**Homo sapiens RHOA Transforming protein RhoA (entries 1 to 298 of 1195)**

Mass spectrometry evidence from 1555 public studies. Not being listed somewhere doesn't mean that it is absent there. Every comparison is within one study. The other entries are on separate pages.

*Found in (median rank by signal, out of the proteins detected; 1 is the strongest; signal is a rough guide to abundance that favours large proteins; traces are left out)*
• LX-2 cells: rank 68 of 7300 (2 studies, 66 to 69)
• SU-DIPGXIII cells: rank 52 of 2600 (1 study)
• cultured adipocytes: rank 93 of 6000 (1 study)
• macrophages: rank 81 of 3600 (2 studies, 45 to 120)
• BEAS-2B cells: rank 98 of 5100 (2 studies, 67 to 130)
• differentiated neural progenitor cells: rank 110 of 5900 (1 study)
• intermediate monocytes: rank 90 of 4100 (1 study)
• induced hepatocytes: rank 110 of 5900 (1 study)
• MFM223 and MDA-MB-231 cells: rank 130 of 6900 (1 study)
• gingival fibroblasts (Homo sapiens with Human alphaherpesvirus 1): rank 110 of 5200 (1 study)
• microglia: rank 130 of 7200 (1 study)
• KM12C cells: rank 130 of 6800 (1 study)
• KM12SM cells: rank 130 of 6700 (1 study)
• leukemic stem/progenitor cells: rank 170 of 7800 (1 study)
• HMEC-1 cells: rank 120 of 3300 (1 study)
• pheochromocytoma cells: rank 120 of 3600 (1 study)
• valve interstitial cells: rank 180 of 7600 (1 study)
• OCI cells: rank 110 of 2900 (1 study)
• NCI-H660 cells: rank 210 of 9500 (1 study)
• mobilized peripheral blood CD34+ cells: rank 200 of 8300 (1 study)
• blood neutrophils: rank 140 of 3800 (9 studies, middle half 120 to 220)
• SW1990 cells: rank 190 of 7000 (1 study)
• iPSC-derived macrophages: rank 150 of 4500 (4 studies, 140 to 490)
• articular chondrocytes: rank 150 of 4000 (2 studies, 140 to 160)
• lymphoma cell lines: rank 230 of 9100 (1 study)
• NBL-S cells: rank 160 of 3900 (1 study)
• CD4+ CAR-T cells: rank 180 of 5100 (1 study)
• SK-MEL-239 cells: rank 170 of 4700 (1 study)
• meibomian gland carcinoma cells: rank 160 of 3800 (1 study)
• PL-21 cells: rank 200 of 5700 (1 study)
• monocyte-derived macrophages: rank 170 of 4300 (9 studies, middle half 140 to 200)
• Merkel cell carcinoma xenograft tumor (Homo sapiens with Mus musculus): rank 270 of 11000 (1 study)
• HD-MB03 cells: rank 170 of 4300 (2 studies, 150 to 200)
• thoracic aorta: rank 220 of 6800 (1 study)
• Tig120 fibroblasts: rank 160 of 3500 (1 study)
• naive T cells: rank 200 of 5400 (1 study)
• memory T cells: rank 210 of 5500 (1 study)
• NLF cells: rank 170 of 3600 (1 study)
• germinal vesicle oocytes: rank 220 of 6000 (1 study)
• LPS141 cells: rank 240 of 6600 (1 study)
• blastocyst: rank 220 of 5800 (1 study)
• 2-cell embryo: rank 230 of 6100 (1 study)
• pluripotent stem cells: rank 230 of 5600 (1 study)
• Mono-Mac-6 cells: rank 240 of 6000 (1 study)
• skin organoid epidermis: rank 260 of 7100 (1 study)
• EGI-1 cells: rank 240 of 5800 (1 study)
• AML cells: rank 240 of 5800 (4 studies, 120 to 1200)
• organotypic epidermis: rank 260 of 6700 (1 study)
• patient-derived glioblastoma cells: rank 210 of 4100 (1 study)
• LGG275 astrocytoma cells: rank 240 of 5300 (1 study)
• ML-2 cells: rank 250 of 5800 (1 study)
• lentoid bodies: rank 310 of 8700 (1 study)
• JJN-3 cells: rank 300 of 8400 (1 study)
• Ewing sarcoma cells: rank 280 of 7300 (1 study)
• MM6 cells: rank 260 of 5900 (1 study)
• iPSC-derived astrocytes (Homo sapiens with JC polyomavirus): rank 290 of 7600 (1 study)
• cytotrophoblast progenitor cells: rank 180 of 2900 (1 study)
• SK-HEP-1 cells: rank 210 of 3600 (1 study)
• QBI-293 cells: rank 290 of 7000 (1 study)
• iPSC-derived dopaminergic neurons: rank 330 of 8800 (1 study)
• SIG-M5 cells: rank 270 of 5800 (1 study)
• bladder cancer cell lines: rank 250 of 4900 (1 study)
• ME-1 cells: rank 270 of 5800 (1 study)
• iPSC-derived midbrain dopaminergic neurons: rank 300 of 6800 (2 studies, 89 to 500)
• SKM-1 cells: rank 280 of 6000 (1 study)
• LP-1 cells: rank 330 of 8100 (1 study)
• chronic lymphocytic leukemia cells: rank 230 of 3800 (3 studies, 220 to 380)
• brain endothelial cells: rank 340 of 8500 (1 study)
• HMy2.C1R cells: rank 320 of 7700 (1 study)
• ReN-derived astrocytes: rank 180 of 2300 (1 study)
• OPM-2 cells: rank 340 of 8100 (1 study)
• EBC-1 cells: rank 260 of 5000 (2 studies, 200 to 330)
• bone marrow mesenchymal stromal cells: rank 290 of 5800 (1 study)
• intrahepatic cholangiocarcinoma cell lines: rank 200 of 2700 (1 study)
• kidney endothelial cells: rank 350 of 8500 (1 study)
• ECRF24 cells: rank 220 of 3300 (1 study)
• anterior lens capsule: rank 280 of 5500 (1 study)
• ARPE-19 cells: rank 310 of 6600 (2 studies, 120 to 500)
• SK-N-BE(2)-C cells: rank 270 of 4700 (1 study)
• PLB-985 cells: rank 300 of 5900 (1 study)
• A549-ACE2 cells (Homo sapiens with Severe acute respiratory syndrome-related coronavirus): rank 300 of 5700 (1 study)
• JSQ-3 cells: rank 220 of 3300 (1 study)
• cerebellar cortex: rank 150 of 1500 (1 study)
• transplanted colon organoids: rank 270 of 4700 (1 study)
• prostate cancer cells: rank 360 of 8400 (2 studies, 240 to 480)
• MV4-11 cells: rank 320 of 6300 (6 studies, 170 to 930)
• colon goblet cells: rank 330 of 6800 (1 study)
• RS4;11 cells: rank 300 of 5800 (1 study)
• lung endothelial cells: rank 370 of 8500 (1 study)
• OCI-AML3 cells: rank 260 of 4300 (3 studies, 6 to 920)
• acute myeloid leukemia cells: rank 260 of 4300 (1 study)
• BJ-5ta cells: rank 320 of 6400 (1 study)
• CD34+ hematopoietic stem/progenitor cells: rank 340 of 7000 (1 study)
• cardiac endothelial cells: rank 370 of 8400 (1 study)
• JeKo-1 cells: rank 300 of 5500 (1 study)
• CuFi-5 cells: rank 250 of 3700 (1 study)
• RPTEC/TERT1 cells: rank 260 of 4000 (1 study)
• ovarian tumor: rank 350 of 7300 (3 studies, 150 to 540)
• 143B cells: rank 280 of 4500 (1 study)
• LM3 cells: rank 300 of 5300 (1 study)
• WM239A cells: rank 350 of 7200 (1 study)
• CD4+ T cells: rank 360 of 7700 (3 studies, 290 to 590)
• CD8+ T cell clones: rank 220 of 2800 (1 study)
• MOLM-13 cells: rank 320 of 5800 (3 studies, 140 to 340)
• MM.1S cells: rank 310 of 5400 (7 studies, 220 to 710)
• dermal fibroblasts: rank 310 of 5700 (9 studies, middle half 290 to 550)
• sperm: rank 270 of 4000 (7 studies, 120 to 690)
• glomeruli: rank 260 of 3800 (2 studies, 200 to 320)
• EOL-1 cells: rank 320 of 5900 (1 study)
• pancreatic cancer cells: rank 350 of 7000 (2 studies, 210 to 500)
• LUHMES cells: rank 290 of 4700 (2 studies, 170 to 420)
• CD34+ bone marrow cells: rank 270 of 4100 (1 study)
• oral squamous cell carcinoma: rank 290 of 4600 (1 study)
• OCI-AML5 cells: rank 330 of 5900 (1 study)
• THP-1 cells (Homo sapiens with Semliki Forest virus): rank 300 of 4900 (1 study)
• HCCLM3 cells: rank 330 of 5800 (1 study)
• CD4+CCR6+ T cells: rank 310 of 5000 (1 study)
• LN-18 cells: rank 210 of 2300 (1 study)
• HEL92.1.7 cells: rank 330 of 5800 (1 study)
• liver endothelial cells: rank 400 of 8400 (1 study)
• pancreatic islets: rank 340 of 5800 (2 studies, 190 to 480)
• stratum corneum: rank 260 of 3500 (1 study)
• DKFZ-BT40 cells: rank 330 of 5600 (1 study)
• aortic endothelial cells: rank 350 of 6100 (2 studies, 310 to 390)
• mature monocyte-derived dendritic cells: rank 270 of 3800 (1 study)
• dorsolateral prefrontal cortex: rank 240 of 2800 (1 study)
• iPSC-derived microglia: rank 310 of 4800 (4 studies, 120 to 1100)
• H441 cells: rank 390 of 7600 (3 studies, 230 to 400)
• Ramos cells: rank 340 of 5500 (4 studies, 300 to 740)
• MNT-1 cells: rank 340 of 5800 (2 studies, 140 to 540)
• CD8+ CAR-T cells: rank 360 of 6400 (1 study)
• dental plaque (microbial community with Homo sapiens): rank 230 of 2500 (1 study)
• brainstem: rank 290 of 4000 (1 study)
• KG-1a cells: rank 350 of 6000 (1 study)
• SQ20B cells: rank 260 of 3200 (1 study)
• mature monocyte-derived dendritic cells (Homo sapiens with human herpesvirus 2): rank 280 of 3800 (1 study)
• MOLT-4 cells: rank 340 of 5600 (2 studies, 290 to 400)
• endothelial colony forming cells: rank 420 of 8300 (1 study)
• brain organoids (Homo sapiens with Oropouche virus): rank 340 of 5200 (1 study)
• HBEC3-KT cells: rank 320 of 4600 (1 study)
• VL-17A cells: rank 370 of 6100 (1 study)
• midbrain organoids: rank 370 of 6300 (1 study)
• HUVEC: rank 370 of 6300 (6 studies, 150 to 2700)
• melanoma: rank 400 of 7300 (3 studies, 310 to 750)
• skin-derived mast cells: rank 300 of 4100 (1 study)
• SK-MEL-2 cells: rank 380 of 6600 (1 study)
• bone marrow plasma cells: rank 340 of 4900 (2 studies, 120 to 560)
• MD55A3 cells: rank 420 of 7700 (1 study)
• intestine: rank 220 of 2200 (1 study)
• SupT1 cells: rank 230 of 2300 (1 study)
• SF188 cells: rank 260 of 2800 (1 study)
• SH-SY5Y cells: rank 410 of 7000 (15 studies, middle half 330 to 460)
• platelets: rank 280 of 3300 (6 studies, 120 to 700)
• iPSC-derived myoblasts: rank 370 of 5700 (1 study)
• monocyte-derived mature dendritic cells (Homo sapiens with Human alphaherpesvirus 1): rank 310 of 3900 (1 study)
• medulla oblongata: rank 270 of 2900 (1 study)
• blood outgrowth endothelial cells: rank 450 of 8300 (1 study)
• mature monocyte-derived dendritic cells (Homo sapiens with human herpesvirus 1): rank 310 of 3800 (1 study)
• Panc-1 cells: rank 360 of 5300 (7 studies, 250 to 1100)
• U251 cells: rank 370 of 5400 (3 studies, 290 to 1500)
• ascending colon: rank 240 of 2300 (1 study)
• HT-29 cells: rank 430 of 7100 (6 studies, 320 to 2900)
• iPSC-derived midbrain progenitor cells: rank 410 of 6700 (1 study)
• Purkinje cells: rank 300 of 3400 (1 study)
• thyroid gland: rank 320 of 4000 (3 studies, 230 to 360)
• hESC-derived organoids: rank 430 of 7200 (1 study)
• peripheral blood AML blasts: rank 380 of 5500 (1 study)
• peripheral blood leukemia cells: rank 380 of 5600 (3 studies, 270 to 400)
• U-87 MG cells: rank 370 of 5200 (4 studies, 330 to 1400)
• CD3+ T cells: rank 290 of 3100 (1 study)
• DKFZ-BT66 cells: rank 390 of 5700 (1 study)
• OECM-1 cells: rank 420 of 6700 (1 study)
• white matter: rank 260 of 2600 (5 studies, 130 to 490)
• HPNE cells: rank 270 of 2600 (2 studies, 170 to 360)
• synovial fibroblasts: rank 240 of 2200 (3 studies, 220 to 1100)
• coronary artery smooth muscle cells: rank 310 of 3600 (2 studies, 280 to 350)
• cardiac microtissue: rank 300 of 3300 (1 study)
• HFF-1 cells: rank 360 of 4700 (4 studies, 280 to 1100)
• tumor interstitial fluid: rank 250 of 2200 (1 study)
• HFE145 cells: rank 260 of 2400 (1 study)
• glioma stem cells: rank 440 of 7000 (3 studies, 260 to 450)
• meningioma: rank 210 of 1600 (2 studies, 180 to 240)
• differentiated SH-SY5Y cells: rank 190 of 1300 (1 study)
• NCI-H2030 cells: rank 400 of 5600 (2 studies, 280 to 510)
• T cells: rank 320 of 3700 (7 studies, 120 to 480)
• OCI-AML2 cells: rank 390 of 5200 (2 studies, 300 to 480)
• BJ fibroblasts: rank 270 of 2500 (1 study)
• blood platelets: rank 270 of 2600 (4 studies, 170 to 500)
• entorhinal cortex: rank 370 of 4800 (1 study)
• nasal secretions: rank 200 of 1400 (1 study)
• placental villi (Homo sapiens with Zika virus): rank 310 of 3200 (1 study)
• pancreatic neuroendocrine neoplasm: rank 450 of 7000 (1 study)
• colon submucosa/wall: rank 300 of 3000 (1 study)
• umbilical vein endothelial cells: rank 350 of 4100 (6 studies, 190 to 1400)
• temporal lobe: rank 340 of 3800 (1 study)
• drain fluid: rank 210 of 1500 (1 study)
• iPS cells: rank 340 of 3800 (4 studies, 290 to 520)
• KG-1 cells: rank 430 of 6000 (1 study)
• neural stem cells: rank 510 of 8400 (2 studies, 130 to 890)
• SW620 cells: rank 390 of 5000 (6 studies, 120 to 1600)
• HEL cells: rank 410 of 5500 (1 study)
• iPSC-derived cardiomyocytes: rank 430 of 6000 (7 studies, 260 to 790)
• bone marrow: rank 340 of 3800 (2 studies, 250 to 440)
• NCI-H929 cells: rank 510 of 8500 (1 study)
• myotubes: rank 280 of 2500 (3 studies, 190 to 500)
• OVCAR-8 cells: rank 440 of 6000 (3 studies, 280 to 460)
• OVCAR-3 cells: rank 520 of 8700 (2 studies, 420 to 630)
• UT-7 cells: rank 430 of 5900 (1 study)
• metastatic pancreatic ductal adenocarcinoma tumor: rank 470 of 7000 (1 study)
• Burkitt lymphoma tumor: rank 390 of 4900 (1 study)
• HPAF-II cells: rank 350 of 3800 (2 studies, 330 to 360)
• bone marrow stromal cells: rank 300 of 2800 (2 studies, 230 to 380)
• MRC-5 cells (Homo sapiens with Simian adenovirus Y25 with Severe acute respiratory syndrome coronavirus 2): rank 440 of 5900 (1 study)
• COR-L24 cells: rank 520 of 8500 (1 study)
• HFF-1 cells (Homo sapiens with Monkeypox virus): rank 310 of 3000 (1 study)
• HPAC cells: rank 280 of 2400 (3 studies, 240 to 310)
• colorectal tumor: rank 360 of 4000 (5 studies, 280 to 530)
• CFPAC-1 cells: rank 270 of 2200 (2 studies, 260 to 270)
• endometrium: rank 360 of 4000 (1 study)
• kidney organoids: rank 360 of 3800 (2 studies, 320 to 390)
• HEK293 cells: rank 430 of 5500 (50 studies, middle half 310 to 820)
• ovarian carcinoma: rank 380 of 4400 (1 study)
• cultured cancer cells: rank 530 of 8300 (1 study)
• RPMI-8226 cells: rank 410 of 4900 (3 studies, 260 to 760)
• HL-60 cells: rank 400 of 4600 (6 studies, 54 to 960)
• blood: rank 340 of 3400 (1 study)
• infrarenal aorta: rank 280 of 2300 (1 study)
• prostate tumor xenograft: rank 230 of 1500 (1 study)
• SU.86.86 cells: rank 530 of 7900 (1 study)
• SW480 cells: rank 480 of 6500 (9 studies, middle half 260 to 690)
• SK-N-BE(2) cells: rank 480 of 6600 (2 studies, 160 to 800)
• occipital cortex: rank 370 of 3800 (1 study)
• 451Lu cells: rank 370 of 4000 (1 study)
• Huh7 xenograft tumor (Homo sapiens with Mus musculus): rank 400 of 4400 (1 study)
• meninges: rank 290 of 2400 (1 study)
• Capan-2 cells: rank 290 of 2400 (3 studies, 260 to 380)
• monocyte-derived mature dendritic cells: rank 370 of 3900 (1 study)
• umbilical cord blood: rank 280 of 2200 (1 study)
• ERα-CALUX cells: rank 410 of 4700 (1 study)
• ACHN cells: rank 350 of 3400 (1 study)
• THP-1 macrophages: rank 380 of 4000 (10 studies, middle half 290 to 720)
• naive B cells: rank 340 of 3300 (2 studies, 270 to 420)
• frontal lobe: rank 330 of 3000 (1 study)
• parietal cortex: rank 370 of 3700 (1 study)
• breast: rank 360 of 3500 (4 studies, 240 to 420)
• liver sinusoidal endothelial cells: rank 500 of 6800 (1 study)
• neuroblastoma cells: rank 290 of 2300 (2 studies, 66 to 520)
• placental villi: rank 350 of 3200 (1 study)
• PC-3 and PC-3M cells: rank 310 of 2600 (1 study)
• ocular surface: rank 240 of 1600 (1 study)
• monocyte-derived mature dendritic cells (Homo sapiens with Human alphaherpesvirus 2): rank 380 of 3900 (1 study)
• exocrine pancreas: rank 470 of 5800 (2 studies, 240 to 690)
• SK-N-SH cells (Homo sapiens with West Nile virus): rank 350 of 3200 (1 study)
• HSC-6 cells: rank 350 of 3200 (1 study)
• VCaP cells: rank 490 of 6300 (2 studies, 360 to 620)
• KYSE-270 cells: rank 560 of 8300 (1 study)
• glomerulus: rank 250 of 1600 (4 studies, 170 to 510)
• THP-1 cells: rank 420 of 4400 (19 studies, middle half 210 to 530)
• frontal cortex: rank 390 of 3900 (4 studies, 330 to 840)
• iPSC-derived neurons: rank 510 of 6600 (5 studies, 260 to 1800)
• perirhinal cortex: rank 440 of 4900 (1 study)
• SUIT-2 cells: rank 300 of 2300 (2 studies, 280 to 320)
• MDA-MB-231 cells: rank 400 of 4200 (39 studies, middle half 240 to 740)
• Caki-2 cells: rank 360 of 3300 (1 study)
• A549 cells: rank 500 of 6200 (27 studies, middle half 360 to 1200)
• hepatic stellate cells: rank 510 of 6400 (1 study)
• brainstem organoids: rank 350 of 3000 (1 study)
• Huh7 cells: rank 530 of 6900 (13 studies, middle half 220 to 1100)
• monocytes: rank 340 of 2900 (4 studies, 160 to 1300)
• lens: rank 190 of 880 (2 studies, 180 to 200)
• pancreatic tumor: rank 460 of 5100 (4 studies, 230 to 1300)
• SK-N-SH cells (Homo sapiens with Japanese encephalitis virus): rank 360 of 3200 (1 study)
• intestinal epithelial cell monolayers: rank 480 of 5500 (1 study)
• prostate cancer organoids: rank 540 of 7100 (1 study)
• retinal pigment epithelium: rank 550 of 7100 (1 study)
• LN-229 cells: rank 210 of 1100 (1 study)
• skin: rank 350 of 2900 (11 studies, middle half 320 to 640)
• BE(2)-C cells: rank 480 of 5400 (2 studies, 260 to 700)
• leukocytes: rank 190 of 880 (1 study)
• OSU-CLL cells: rank 190 of 840 (1 study)
• sonicate fluid: rank 340 of 2700 (1 study)
• iris: rank 350 of 2800 (1 study)
• adipocytes: rank 400 of 3700 (2 studies, 220 to 590)
• gastric cancer cell lines: rank 570 of 7500 (1 study)
• NB4 cells: rank 460 of 4900 (2 studies, 320 to 600)
• T24 cells: rank 500 of 5700 (3 studies, 340 to 3100)
• HT-1080 cells: rank 470 of 5000 (5 studies, 160 to 2400)
• Expi293F cells: rank 390 of 3400 (1 study)
• SK-N-SH cells: rank 380 of 3300 (1 study)
• stem cell-derived islets: rank 460 of 4700 (1 study)
• Panc 10.05 cells: rank 490 of 5500 (1 study)
• kidney tubular epithelial cells: rank 640 of 9200 (1 study)
• circulating osteoprogenitor cells: rank 360 of 2900 (1 study)
• RD cells (Homo sapiens with Enterovirus A71): rank 340 of 2600 (1 study)
• Kasumi-1 cells: rank 450 of 4500 (3 studies, 260 to 830)
• skin fibroblasts: rank 430 of 4100 (9 studies, middle half 310 to 460)
• Jurkat cells: rank 530 of 6200 (15 studies, middle half 280 to 800)
• HMC3 cells: rank 610 of 8100 (2 studies, 310 to 900)